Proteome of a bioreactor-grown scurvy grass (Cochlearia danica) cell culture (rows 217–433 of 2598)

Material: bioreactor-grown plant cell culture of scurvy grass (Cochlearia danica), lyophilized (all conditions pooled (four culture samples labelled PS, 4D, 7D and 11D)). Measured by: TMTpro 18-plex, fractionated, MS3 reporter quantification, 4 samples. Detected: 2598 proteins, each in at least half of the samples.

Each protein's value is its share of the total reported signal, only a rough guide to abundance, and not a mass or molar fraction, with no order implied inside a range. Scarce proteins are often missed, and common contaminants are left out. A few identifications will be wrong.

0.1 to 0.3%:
ACT7 (Actin-7)
At5g28840 (GDP-mannose 3,5-epimerase)
CBR2 (NADH-cytochrome b5 reductase-like protein)
MCM6 (DNA replication licensing factor MCM6)
MMT1 (Methionine S-methyltransferase)
MTHFR1 (Methylenetetrahydrofolate reductase (NADH) 1)
P23-1 (Co-chaperone protein p23-1)
PDIL1-4 (Protein disulfide isomerase-like 1-4)
PGI1 (Glucose-6-phosphate isomerase 1, chloroplastic)
RPL27AC (Large ribosomal subunit protein uL15x)
RPL37AC (Large ribosomal subunit protein eL43y)
SDH2-1 (Succinate dehydrogenase [ubiquinone] iron-sulfur subunit 1, mitochondrial)
TIF3H1 (Eukaryotic translation initiation factor 3 subunit H)
VHA-C (V-type proton ATPase subunit C)
XYLA (Xylose isomerase)

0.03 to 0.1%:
AAC1 (ADP,ATP carrier protein 1, mitochondrial)
ABCB25 (ABC transporter B family member 25, mitochondrial)
ABCE2 (ABC transporter E family member 2)
ABH1 (Nuclear cap-binding protein subunit 1)
ACX1 (Peroxisomal acyl-coenzyme A oxidase 1)
ADK1 (Adenylate kinase 4)
AGO5 (Protein argonaute 5)
AHB1 (Anaerobic nitrite reductase AHB1)
AK1 (Aspartokinase 1, chloroplastic)
AKHSDH1 (Bifunctional aspartokinase/homoserine dehydrogenase 1, chloroplastic)
ALDH2B4 (Aldehyde dehydrogenase family 2 member B4, mitochondrial)
ALDH2B7 (Aldehyde dehydrogenase family 2 member B7, mitochondrial)
ALDH5F1 (Succinate-semialdehyde dehydrogenase, mitochondrial)
ALY2 (THO complex subunit 4B)
ANN1 (Annexin D1)
APM1 (Aminopeptidase M1)
APX3 (L-ascorbate peroxidase 3)
APXT (L-ascorbate peroxidase T, chloroplastic)
ARP4 (Actin-related protein 4)
ASE2 (Amidophosphoribosyltransferase 2, chloroplastic)
ASNAP2 (Alpha-soluble NSF attachment protein 2)
At1g06900 (Nardilysin-like)
At1g09620 (Leucine--tRNA ligase, cytoplasmic)
At1g23190 (Probable phosphoglucomutase, cytoplasmic 1)
At1g53240 (Malate dehydrogenase 1, mitochondrial)
At1g67280 (Probable lactoylglutathione lyase, chloroplastic)
At2g18110 (Elongation factor 1-delta 2)
At2g20360 (NADH dehydrogenase [ubiquinone] 1 alpha subcomplex subunit 9, mitochondrial)
At3g05500 (REF/SRPP-like protein At3g05500)
At3g13930 (Dihydrolipoyllysine-residue acetyltransferase component 2 of pyruvate dehydrogenase complex, mitochondrial)
At3g15260 (Probable protein phosphatase 2C 39)
At3g26560 (Probable pre-mRNA-splicing factor ATP-dependent RNA helicase DEAH5)
At3g26720 (Alpha-mannosidase At3g26720)
At3g47520 (Malate dehydrogenase, chloroplastic)
At3g57940 (RNA cytidine acetyltransferase 2)
At4g08350 (Putative transcription elongation factor SPT5 homolog 1)
At4g10320 (Isoleucine--tRNA ligase, cytoplasmic)
At4g22670 (FAM10 family protein At4g22670)
At4g26390 (Probable pyruvate kinase, cytosolic isozyme)
At5g08300 (Succinate--CoA ligase [ADP-forming] subunit alpha-1, mitochondrial)
At5g08530 (NADH dehydrogenase [ubiquinone] flavoprotein 1, mitochondrial)
At5g10920 (Argininosuccinate lyase, chloroplastic)
atpA (ATP synthase subunit alpha, chloroplastic) from Draba nemorosa
ATPC (ATP synthase subunit gamma, mitochondrial)
AUG7 (AUGMIN subunit 7)
CBR1 (NADH--cytochrome b5 reductase 1)
CHC1 (Clathrin heavy chain 1)
CHLI1 (Magnesium-chelatase subunit ChlI-1, chloroplastic)
CLPC1 (Chaperone protein ClpC1, chloroplastic)
CPN60B3 (Chaperonin 60 subunit beta 3, chloroplastic)
CSI1 (Protein CELLULOSE SYNTHASE INTERACTIVE 1)
CSY4 (Citrate synthase 4, mitochondrial)
CTN (Splicing factor Cactin)
CUL1 (Cullin-1)
CYCLASE1 (Cyclase-like protein 1)
CYP19-3 (Peptidyl-prolyl cis-trans isomerase CYP19-3)
CYP51G1 (Sterol 14-demethylase)
CYP71 (Peptidyl-prolyl cis-trans isomerase CYP71)
DEX1 (Protein DEFECTIVE IN EXINE FORMATION 1)
DHAR3 (Glutathione S-transferase DHAR3, chloroplastic)
DHQS (3-dehydroquinate synthase, chloroplastic)
DJ1A (Protein DJ-1 homolog A)
DRG1 (Developmentally-regulated G-protein 1)
DRP1A (Phragmoplastin DRP1A)
E1 ALPHA (Pyruvate dehydrogenase E1 component subunit alpha-1, mitochondrial)
EFTS (Elongation factor Ts, mitochondrial)
EIF4A1 (Eukaryotic initiation factor 4A-1)
EIF4G (Eukaryotic translation initiation factor 4G)
EMB1467 (NADH dehydrogenase [ubiquinone] iron-sulfur protein 1, mitochondrial)
EMB2731 (ER membrane protein complex subunit 8/9 homolog)
FMT (Clustered mitochondria protein)
FQR1 (NAD(P)H dehydrogenase (quinone) FQR1)
FTSH4 (ATP-dependent zinc metalloprotease FTSH 4, mitochondrial)
GAPCP1 (Glyceraldehyde-3-phosphate dehydrogenase GAPCP1, chloroplastic)
GDH2 (Glutamate dehydrogenase 2)
GDI2 (Guanosine nucleotide diphosphate dissociation inhibitor 2)
GLN1-3 (Glutamine synthetase cytosolic isozyme 1-3)
GPA1 (Guanine nucleotide-binding protein alpha-1 subunit)
GRXS15 (Monothiol glutaredoxin-S15, mitochondrial)
GSH2 (Glutathione synthetase, chloroplastic) from Brassica juncea
GULLO5 (L-gulonolactone oxidase 5)
HOP2 (Hsp70-Hsp90 organizing protein 2)
HSP90-2 (Heat shock protein 90-2)
HTD1 (Protein HEAT STRESS TOLERANT DWD 1)
IGPS (Indole-3-glycerol phosphate synthase, chloroplastic)
IPMS1 (2-isopropylmalate synthase 1, chloroplastic)
IPP2 (Isopentenyl-diphosphate Delta-isomerase II, chloroplastic)
KAS1 (3-oxoacyl-[acyl-carrier-protein] synthase I, chloroplastic)
KLCR1 (Protein KINESIN LIGHT CHAIN-RELATED 1)
KPNB1 (Importin subunit beta-1)
LPD1 (Dihydrolipoyl dehydrogenase 1, mitochondrial)
MCM4 (DNA replication licensing factor MCM4)
MIC60 (MICOS complex subunit MIC60, mitochondrial)
MPA1 (Puromycin-sensitive aminopeptidase)
MPPalpha1 (Probable mitochondrial-processing peptidase subunit alpha-1, mitochondrial)
MSAMS3 (S-adenosylmethionine synthase 3) from Brassica juncea
NAD-ME2 (NAD-dependent malic enzyme 2, mitochondrial)
NAP1;2 (Nucleosome assembly protein 1;2)
NAPRT1 (Nicotinate phosphoribosyltransferase 1)
NDB2 (External alternative NAD(P)H-ubiquinone oxidoreductase B2, mitochondrial)
NRPB2 (DNA-directed RNA polymerase II subunit 2)
NUDT3 (Nudix hydrolase 3)
NUP62 (Nuclear pore complex protein NUP62)
OMT1 (Flavone 3'-O-methyltransferase 1)
OVA9 (Glutamine--tRNA ligase, cytoplasmic)
PAA2 (Proteasome subunit alpha type-6-B)
PAB2 (Polyadenylate-binding protein 2)
PAE7 (Pectin acetylesterase 7)
PANK2 (Pantothenate kinase 2)
PAT (Bifunctional aspartate aminotransferase and glutamate/aspartate-prephenate aminotransferase)
PBA1 (Proteasome subunit beta type-6)
PBB2 (Proteasome subunit beta type-7-B)
PCK1 (Phosphoenolpyruvate carboxykinase (ATP) 1)
PDH-E1 ALPHA (Pyruvate dehydrogenase E1 component subunit alpha-3, chloroplastic)
PDH2 (Pyruvate dehydrogenase E1 component subunit beta-1, mitochondrial)
PDIL1-1 (Protein disulfide isomerase-like 1-1)
PDIL1-3 (Protein disulfide isomerase-like 1-3)
PDR2 (Probable manganese-transporting ATPase PDR2)
PED1 (3-ketoacyl-CoA thiolase 2, peroxisomal)
PFP-BETA1 (Pyrophosphate--fructose 6-phosphate 1-phosphotransferase subunit beta 1)
PGDH1 (D-3-phosphoglycerate dehydrogenase 1, chloroplastic)
PGIC (Glucose-6-phosphate isomerase, cytosolic)
PGIP1 (Polygalacturonase inhibitor 1)
PKP1 (Plastidial pyruvate kinase 1, chloroplastic)
PLDALPHA1 (Phospholipase D alpha 1)
PP2AA1 (Serine/threonine-protein phosphatase 2A 65 kDa regulatory subunit A alpha isoform)
PP2AA2 (Serine/threonine-protein phosphatase 2A 65 kDa regulatory subunit A beta isoform)
PPA6 (Soluble inorganic pyrophosphatase 6, chloroplastic)
PPC2 (Phosphoenolpyruvate carboxylase 2)
PPC3 (Phosphoenolpyruvate carboxylase 3)
PPC4-2 (Probable protein phosphatase 2C 21)
PPI1 (Proton pump-interactor 1)
PRMT14 (Probable histone-arginine methyltransferase 1.4)
PRXIIF (Peroxiredoxin-2F, mitochondrial)
PSL4 (Glucosidase 2 subunit beta)
PUR2 (Phosphoribosylamine--glycine ligase, chloroplastic)
QCR6-1 (Cytochrome b-c1 complex subunit 6-1, mitochondrial)
RABA1B (Ras-related protein RABA1b)
RABE1A (Ras-related protein RABE1a)
RABH1B (Ras-related protein RABH1b)
RBG8 (Glycine-rich RNA-binding protein 8)
RE (Protein RETICULATA, chloroplastic)
RFC5 (Replication factor C subunit 5)
RFNR2 (Ferredoxin--NADP reductase, root isozyme 2, chloroplastic)
RGGA (RGG repeats nuclear RNA binding protein A)
RGP2 (UDP-arabinopyranose mutase 2)
RGP5 (Probable UDP-arabinopyranose mutase 5)
RH20 (DEAD-box ATP-dependent RNA helicase 20)
RH32 (DEAD-box ATP-dependent RNA helicase 32)
RH37 (DEAD-box ATP-dependent RNA helicase 37)
RH5 (DEAD-box ATP-dependent RNA helicase 5)
RH51 (DEAD-box ATP-dependent RNA helicase 51)
RPL10A (Large ribosomal subunit protein uL16z)
RPL21E (Large ribosomal subunit protein eL21x/eL21w)
RPL24B (Large ribosomal subunit protein eL24y)
RPL26A (Large ribosomal subunit protein uL24z)
RPL27B (Large ribosomal subunit protein eL27y)
RPL34A (Large ribosomal subunit protein eL34z)
RPL35AA (Large ribosomal subunit protein eL33w)
RPL6B (Large ribosomal subunit protein eL6y)
RPL7D (Large ribosomal subunit protein uL30w)
RPN12A (26S proteasome non-ATPase regulatory subunit 8 homolog A)
RPN2A (26S proteasome non-ATPase regulatory subunit 1 homolog A)
RPS14C (Small ribosomal subunit protein uS11x)
RPS20A (Small ribosomal subunit protein uS10z/uS10x)
RPS28A (Small ribosomal subunit protein eS28z/eS28y)
RPS2C (Small ribosomal subunit protein uS5x)
RPT3 (26S proteasome regulatory subunit 6B homolog)
RRP44A (Exosome complex exonuclease RRP44 homolog A)
SAP130B (Spliceosome-associated protein 130 B)
SDH1-1 (Succinate dehydrogenase [ubiquinone] flavoprotein subunit 1, mitochondrial)
SDP6 (Glycerol-3-phosphate dehydrogenase SDP6, mitochondrial)
SEC10b (Exocyst complex component SEC10b)
SEC13A (Protein transport protein SEC13 homolog A)
SEC24B (Protein transport protein SEC24 B)
SEC31B (Protein transport protein SEC31 homolog B)
SGPP (Haloacid dehalogenase-like hydrolase domain-containing protein Sgpp)
SGT1B (Protein SGT1 homolog B)
SHM2 (Serine hydroxymethyltransferase 2, mitochondrial)
SIR (Assimilatory sulfite reductase (ferredoxin), chloroplastic)
SMC1 (Structural maintenance of chromosomes protein 1)
SMC2-1 (Structural maintenance of chromosomes protein 2-1)
SMC4 (Structural maintenance of chromosomes protein 4)
SPDSYN1 (Spermidine synthase 1)
SPP (Signal peptide peptidase)
SYT1 (Synaptotagmin-1)
TCTP (Translationally-controlled tumor protein homolog) from Brassica oleracea
TIC110 (Protein TIC110, chloroplastic)
TIF3B1 (Eukaryotic translation initiation factor 3 subunit B)
TIF3K1 (Eukaryotic translation initiation factor 3 subunit K)
TKL-1 (Transketolase-1, chloroplastic)
TPL (Protein TOPLESS)
TPS7 (Probable alpha,alpha-trehalose-phosphate synthase [UDP-forming] 7)
TUBA5 (Tubulin alpha-5 chain)
TUBA6 (Tubulin alpha-6 chain)
TUBB2 (Tubulin beta-2 chain)
UBA1 (Ubiquitin-activating enzyme E1 1)
UBP14 (Ubiquitin carboxyl-terminal hydrolase 14)
UCR1-1 (Cytochrome b-c1 complex subunit Rieske-1, mitochondrial)
UGP1 (UTP--glucose-1-phosphate uridylyltransferase 1)
VLN2 (Villin-2)
YMF19 (ATP synthase protein YMF19)